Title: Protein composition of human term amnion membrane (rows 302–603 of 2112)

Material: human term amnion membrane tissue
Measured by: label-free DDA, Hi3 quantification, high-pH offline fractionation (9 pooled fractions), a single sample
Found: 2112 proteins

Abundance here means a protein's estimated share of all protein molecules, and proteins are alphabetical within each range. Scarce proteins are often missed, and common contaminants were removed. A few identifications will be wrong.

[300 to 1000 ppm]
ACTR3/ACTR3B; AGR2; ANXA8; ARL6IP5; ATL3; BCAP31; CAPN1; CAPZA2; CTNNA1; CTSD; DYNLL1; FBLN1; FKBP1A; FSCN1; FTH1; FTL; GNAI2; GNB1; GNB2/GNB4; H1-5; H2AZ1/H2AZ2; HADHA; HDGF; HSPD1; HSPE1; HSPG2; IGHG4; IGLL5/IGLC1; ITGB6; ITIH2.
KRT7; LAMB2; LAMC2; MUC16; MYO1C; NPEPPS; NUTF2; P4HA1; PCYOX1; PDIA4; PLOD2; RAB7A; RPL10/RPL10L; RPL11; RPL13; RPL15; RPL17; RPL26; RPL27; RPL3; RPL30; RPL35; RPL7A; RPL8; RPS10/RPS10P5; RPS11; RPS13; RPS2; RPS25; RPS3.
RPS6; RPS7; RPS8; SLC25A3; SLC25A6/SLC25A31; SOD1; SURF4; TMOD3; TPM3; YWHAG.

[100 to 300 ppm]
ACADVL; ACO2; ACTR2; AGRN; AGT; AHSG; ANPEP; ANXA11; ANXA8L1; ARF6; ARHGAP1; ARPC2; ARPC3; ARPC4; ASAH1; ATP2A2/ATP2A3; ATP2B4/ATP2B1/ATP2B2/…; ATP5F1C.
ATP5F1D; ATP5MG; ATP5PB; ATP5PD; ATP5PO; B2M; BANF1; BCAT1; BSG; CAMK2D/CAMK2A; CAND1; CAPZA1; CAPZB; CAV2; CCT2; CCT4; CCT5; CCT6A.
CCT7; CD109; CD81; CD99; CLU; CNDP2; COL14A1; COL2A1; COL3A1; COL5A1; COMT; COPG1; CORO1C; CP; CPNE3/CPNE6/CPNE8/…; CRABP2; CRISPLD2; CRYZ.
CS; CSRP1; CTNNB1; CTNND1; CTTN; CYCS; DDAH2; DDOST; DLST; DSC2; DYNC1H1; ECHS1; EEF1B2; EIF4A1; EIF4A2; ENDOD1; EPS8L2; ERGIC1.
ERP29; ERP44; ESD; F13A1; FBLN2; FBN2; FIS1; FKBP10; FKBP2; FLT1; GALE; GALK1; GC; GLO1; GNA11; GOT2; GPRC5A; GRHPR.
HADHB; HINT1; HMGA1; HNRNPA1/HNRNPA1L2; HNRNPA3; HNRNPC; HNRNPD; HNRNPU; HSPA9; IDH2; IGFBP1; IGFBP3; IGHA1/IGHA2; IGHG3; IGHM; ISG15; ITGAV; ITIH1.
KDSR; KPNB1; LAMA5; LAMB1; LASP1; LMAN2; LMO7; LTBP1; LTBP4; MATN2; MESD; MGST3; MOGS; MUC1; MYADM; NAMPT; NAP1L4; NCL.
NME1; NNMT; NPC2; OGDH; P4HA2; PA2G4; PCBP2; PDCD6IP; PDLIM1; PDLIM2; PDLIM4; PDXK; PEA15; PGM1; PHB2; PKP1; PKP2; PLIN3.
PLOD1; PPP1CB; PPP2R1A; PRDX3; PSMA1; PSMA6; PSMA7/PSMA8; PSMB5; PTBP1; PTGES3; PTMA; PURA; RAB11B/RAB11A; RAB14; RAB1A; RAB2A/RAB2B; RAB6A/RAB6B; RACK1.
RALB; RAP1A; RAP1B/RAP1BL; REEP5; RHOC; RPL13A/RPL13AP3; RPL21; RPL22; RPL23A; RPL24; RPL27A; RPL28; RPL29; RPL31; RPL32; RPL34; RPL35A; RPL36.
RPL38; RPL5; RPL9; RPN2; RPS12; RPS15; RPS17; RPS26/RPS26P11; RRBP1; S100A14; S100A16; SAR1A; SARG; SEC22B; SEC61A1/SEC61A2; SEPTIN11; SEPTIN2; SEPTIN7.
SERBP1; SERPINF1; SERPING1; SET/SETSIP; SH3BGRL; SH3GLB2; SLC27A6; SOD2; SRI; SSB; SSR1; ST13/ST13P5/ST13P4; STX7; SUCLG1; SUMO2/SUMO4; SYNCRIP; TACSTD2; TMED7.
TNC; TPM1; TXNDC5/CCDC102B; UBE2L3/UBE2L5; UBE2N/UBE2NL; UBE2V1; USP9X/USP9Y; VAT1; VCL; VPS29; VPS35; VWA5A; WDR1; XRCC5; XRCC6; YWHAH.